**Protein content of FACS-sorted skeletal muscle endothelial cells from adult mice (rows 1–269 of 807)**

Endothelial cells were sorted by flow cytometry from peripheral skeletal muscle of adult male and female mice. The mice had a tamoxifen-inducible endothelial Cre (Cdh5-CreERT2) and floxed Bag3, which encodes an HSP70 co-chaperone. These animals received vehicle, so Bag3 was not removed.

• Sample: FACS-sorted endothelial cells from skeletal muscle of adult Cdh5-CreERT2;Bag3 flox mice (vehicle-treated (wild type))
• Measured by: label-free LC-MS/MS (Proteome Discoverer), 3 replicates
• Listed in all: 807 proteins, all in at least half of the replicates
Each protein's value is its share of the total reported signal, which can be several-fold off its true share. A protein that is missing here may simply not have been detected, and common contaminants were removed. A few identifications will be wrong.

Gene	Accession	Share (%)	Detected in
H2bc14	P10854	9.9	3/3
Hist2h2aa1	Q6GSS7	8.3	3/3
H4c1	P62806	8.2	3/3
Eci1	P42125	3.8	3/3
Dsp	E9Q557	1.7	3/3
Ilf3	Q9Z1X4	1.7	3/3
Actb	P60710	1.7	3/3
Ehd2	Q8BH64	1.6	3/3
Cavin1	O54724	1.5	3/3
Jup	Q02257	1.4	3/3
Sptan1	E9Q447	1.3	3/3
Sptbn1	Q62261	1.1	3/3
Anxa2	P07356	0.94	3/3
Fabp4	P04117	0.92	3/3
Myh9	Q8VDD5	0.86	3/3
H1-4	P43274	0.83	3/3
H1-2	P15864	0.83	3/3
Ehd1	Q9WVK4	0.81	3/3
Atp5f1b	P56480	0.77	3/3
Vim	P20152	0.68	3/3
Lmna	P48678	0.64	3/3
Lmnb1	P14733	0.53	3/3
Ywhae	P62259	0.52	3/3
Atp5f1a	Q03265	0.41	3/3
Hspa8	P63017	0.41	3/3
Hnrnpr	Q8VHM5	0.4	3/3
Calm2/Calm3/Calm1	P0DP27	0.39	3/3
H3c14	A0A1W2P768	0.38	3/3
Rps27a	P62983	0.38	3/3
Cavin2	Q63918	0.37	3/3
Aldh9a1	Q9JLJ2	0.36	3/3
Flnb	Q80X90	0.35	3/3
Tpm3-rs7	D3Z2H9	0.35	3/3
Cav1	P49817	0.34	3/3
Tuba1b	P05213	0.33	3/3
H2az1	P0C0S6	0.32	3/3
Anxa5	P48036	0.32	3/3
Fabp5	Q05816	0.31	3/3
Tln1	P26039	0.31	3/3
Myo1c	Q9WTI7	0.31	3/3
Eef1a1	P10126	0.31	3/3
Prdx1	P35700	0.27	3/3
Actn4	A0A1L1SV25	0.27	3/3
Tubb4b	P68372	0.27	3/3
Cltc	Q5SXR6	0.27	3/3
Krt19	P19001	0.26	3/3
Ran	P62827	0.25	3/3
Gapdh	A0A0A0MQF6	0.25	3/3
Arg1	Q61176	0.25	3/3
Plec	Q9QXS1	0.25	3/3
H1-0	P10922	0.24	3/3
Myl6	A0A1W2P7Q9	0.23	3/3
Flna	Q8BTM8	0.22	3/3
Mdh2	P08249	0.22	3/3
Ahnak	E9Q616	0.21	3/3
Msn	P26041	0.21	3/3
Cd36	Q08857	0.21	3/3
Etfb	Q9DCW4	0.21	3/3
Ppia	P17742	0.2	3/3
Tgm2	P21981	0.2	3/3
Macroh2a1	Q9QZQ8	0.2	3/3
Vcl	Q64727	0.19	3/3
Hspa5	P20029	0.19	3/3
Pdia3	P27773	0.19	3/3
Dpysl2	A0AAQ4VMY7	0.19	3/3
Hnrnpa2b1	O88569	0.19	3/3
Itih2	G3X977	0.19	3/3
Serpinc1	P32261	0.19	3/3
Aco2	Q99KI0	0.19	3/3
Hspa12b	Q9CZJ2	0.18	3/3
A2m	Q6GQT1	0.17	3/3
Slc25a4	P48962	0.17	3/3
Hsp90ab1	P11499	0.17	3/3
Myh11	A0A338P6K2	0.16	3/3
Cdh13	Q9WTR5	0.16	3/3
Hmgb1	P63158	0.15	3/3
Anxa3	O35639	0.15	3/3
Hadha	Q8BMS1	0.15	3/3
Hnrnpa3	Q8BG05	0.14	3/3
H1-5	P43276	0.14	3/3
Itgb1	P09055	0.14	3/3
Pkm	P52480	0.14	3/3
Hsp90b1	P08113	0.14	3/3
Cav2	Q9WVC3	0.13	3/3
Aldh2	P47738	0.13	3/3
Eno1	P17182	0.12	3/3
Dync1h1	Q9JHU4	0.12	3/3
Nherf2	A0A0R4IZX2	0.12	3/3
Ckm	P07310	0.12	3/3
Ncl	P09405	0.12	3/3
Prx	A0A5F8MQ58	0.12	3/3
Anxa6	P14824	0.11	3/3
Eef2	P58252	0.11	3/3
Myl12a	Q6ZWQ9	0.11	3/3
Mbp	P04370	0.11	3/3
Vdac1	Q60932	0.11	3/3
Myl1	P05977	0.11	3/3
Cyb5r3	F2Z456	0.11	3/3
Hspb1	P14602	0.1	3/3
Pvalb	P32848	0.1	3/3
Gnai2	P08752	0.1	3/3
Adipoq	Q60994	0.1	3/3
Podxl	Q9R0M4	0.098	3/3
Cct3	P80318	0.098	3/3
Aldoa	A6ZI44	0.098	3/3
P4hb	P09103	0.097	3/3
Rap1a	P62835	0.096	3/3
Glud1	P26443	0.094	3/3
Acta1	P68134	0.093	3/3
Gstm1	A2AE89	0.093	3/3
Serpinh1	P19324	0.092	3/3
Dysf	A0A0N4SV63	0.087	3/3
Adh1	P00329	0.082	3/3
Rpsa	P14206	0.081	3/3
Ctnna1	P26231	0.081	3/3
Cbx1	P83917	0.081	3/3
Hnrnpk	B2M1R6	0.081	3/3
Vcp	Q01853	0.078	3/3
Rab11b	P46638	0.078	3/3
Abcb1a	P21447	0.076	3/3
Ywhaz	P63101	0.076	3/3
Uqcrc2	Q9DB77	0.073	3/3
Alpl	P09242	0.073	3/3
Sf3b3	Q921M3	0.072	3/3
Entpd1	Q8CDV7	0.072	3/3
Ephx1	Q9D379	0.07	3/3
Capza1	P47753	0.069	3/3
Ldha	A0A1B0GSX0	0.069	3/3
Lmnb2	A0A0R4J0Q5	0.068	3/3
Smc3	Q9CW03	0.068	3/3
Cfl1	P18760	0.067	3/3
Uqcrc1	Q9CZ13	0.067	3/3
H2-D1	G3UZP7	0.067	3/3
Cyp2d22	Q9JKY7	0.065	3/3
Ddx17	Q3U741	0.063	3/3
Hnrnph1	Q8C2Q7	0.062	3/3
Hnrnpd	Q60668	0.062	3/3
Calr	P14211	0.062	3/3
Prdx2	Q61171	0.062	3/3
Ogdh	Q60597	0.06	3/3
Pgk1	P09411	0.06	3/3
Ddx5	Q8BTS0	0.06	3/3
Tubb5	P99024	0.058	3/3
Mgll	D3YYS6	0.058	3/3
Rplp2	P99027	0.057	3/3
Iqgap1	Q9JKF1	0.057	3/3
Itga1	Q3V3R4	0.057	3/3
Cycs	P62897	0.056	3/3
Cs	Q9CZU6	0.056	3/3
Rab1a	P62821	0.056	3/3
Cyb5a	P56395	0.055	3/3
Nme1	P15532	0.055	3/3
Hspd1	P63038	0.054	3/3
Vdac2	Q60930	0.054	3/3
Hadhb	Q99JY0	0.054	3/3
Tpm4	Q6IRU2	0.054	3/3
Ppib	P24369	0.054	3/3
Gdi2	Q61598	0.053	3/3
Rasip1	Q3U0S6	0.053	3/3
Pof1b	Q8K4L4	0.053	3/3
Rps3	P62908	0.053	3/3
Septin11	A0A0J9YUL3	0.053	3/3
Slc25a3	G5E902	0.052	3/3
Ca4	Q64444	0.052	3/3
Rab7a	P51150	0.052	3/3
Hk1	P17710	0.051	3/3
Myl11	P97457	0.051	3/3
Hnrnpab	Q20BD0	0.05	3/3
Rps8	P62242	0.048	3/3
Actn1	Q7TPR4	0.047	3/3
Hnrnpu	Q8VEK3	0.046	3/3
Tmpo	Q61033	0.046	3/3
Itga6	A0A5F8MPB5	0.046	3/3
Hmgb2	P30681	0.045	3/3
Cyc1	Q9D0M3	0.045	3/3
Scn7a	B1AYL1	0.045	3/3
Rps20	P60867	0.045	3/3
Sod1	P08228	0.044	3/3
Sypl1	O09117	0.044	3/3
Atp2a2	O55143	0.044	3/3
Sfpq	A0A991ENV6	0.043	3/3
Rpn2	Q9DBG6	0.043	3/3
Pkp1	P97350	0.043	3/3
Cox4i1	P19783	0.042	3/3
Atp5f1c	Q91VR2	0.041	3/3
Anxa7	A0A2C9F2D2	0.041	3/3
Ddx39b	Q9Z1N5	0.041	3/3
Psma3	O70435	0.04	3/3
Pabpc1	P29341	0.039	3/3
Atp1a1	Q8VDN2	0.039	3/3
Rpl6	P47911	0.039	3/3
Mb	P04247	0.039	3/3
Atp2a3	Q64518	0.039	3/3
Hnrnpl	G5E924	0.038	3/3
Cat	P24270	0.038	3/3
Psma6	Q9QUM9	0.038	3/3
Psma7	Q9Z2U0	0.038	3/3
Hnrnpm	Q9D0E1	0.038	3/3
Tjp2	A0A3B2WCN9	0.037	3/3
Ablim1	E9QK41	0.037	3/3
Cavin3	Q91VJ2	0.037	3/3
Septin2	P42208	0.036	3/3
Tjp1	B9EHJ3	0.036	3/3
Itih3	Q61704	0.036	3/3
Got2	P05202	0.036	3/3
Idh2	P54071	0.036	3/3
Rps2	P25444	0.035	3/3
Arf3	P61205	0.035	3/3
Ctnnb1	Q02248	0.035	3/3
Rps9	Q6ZWN5	0.035	3/3
Atp2a1	Q8R429	0.035	2/3
Hal	P35492	0.035	3/3
Acadl	P51174	0.035	3/3
Fbln1	Q08879	0.035	3/3
Hnrnpa1	Q5EBP8	0.035	3/3
Samhd1	Q60710	0.034	3/3
Psme1	P97371	0.034	3/3
Icam2	P35330	0.034	3/3
Tmed10	Q9D1D4	0.033	3/3
Tmed9	Q99KF1	0.033	3/3
Srsf1	H7BX95	0.033	3/3
Dlat	Q8BMF4	0.033	3/3
Canx	P35564	0.033	3/3
Dlst	Q9D2G2	0.033	3/3
Srsf2	Q62093	0.032	3/3
Hnrnpc	Q9Z204	0.032	3/3
Fmo1	P50285	0.032	3/3
Calu	O35887	0.031	3/3
Rpl12	P35979	0.031	3/3
Snrpd3	P62320	0.031	3/3
Vps35	Q9EQH3	0.031	3/3
Eno3	P21550	0.031	3/3
Tns1	E9Q0S6	0.031	3/3
Rsu1	Q01730	0.031	3/3
Capza2	P47754	0.031	3/3
Rpl17	Q9CPR4	0.031	3/3
Ckmt2	Q6P8J7	0.03	3/3
Acadvl	P50544	0.03	3/3
Dhx9	E9QNN1	0.03	3/3
Mtco2	P00405	0.03	3/3
Tpi1	P17751	0.03	3/3
Immt	Q8CAQ8	0.029	3/3
Ehd4	Q9EQP2	0.029	3/3
Pecam1	B1ARB3	0.029	3/3
Myh1	Q5SX40	0.029	2/3
Srsf3	P84104	0.029	3/3
H2bc26	Q8CGP0	0.029	3/3
Psma5	Q9Z2U1	0.029	3/3
Ralb	Q9JIW9	0.029	3/3
Srsf5	Q9D8S5	0.029	3/3
NP_112419	NP_112419	0.029	3/3
Lum	P51885	0.028	3/3
Ahcy	P50247	0.027	3/3
Actr3	Q99JY9	0.027	3/3
Xdh	Q00519	0.027	3/3
Atp6v1a	P50516	0.027	3/3
Rpn1	Q91YQ5	0.027	3/3
Ptbp1	E9PZ39	0.027	3/3
Arhgdia	Q99PT1	0.026	3/3
Smc1a	Q9CU62	0.026	3/3
Rpl7a	P12970	0.026	3/3
Pdia6	Q3TML0	0.026	3/3
Lgals3	P16110	0.025	3/3
Rpl7	F6XI62	0.025	3/3
Purb	O35295	0.025	3/3
Prdx3	P20108	0.025	3/3
Vat1	Q62465	0.025	3/3
Snrpd1	P62315	0.025	3/3
Ckap4	Q8BMK4	0.025	3/3

Fatty-acid binding proteins Fabp4 and Fabp5 rank high, together with caveolin-1, Cavin1, Cavin2 and Ehd2. This fits capillary endothelium, which moves lipids into muscle fibres. Because the cells come from digested muscle, some myofibre and peripheral nerve material may carry over, and neurofilament light is detected at a low level.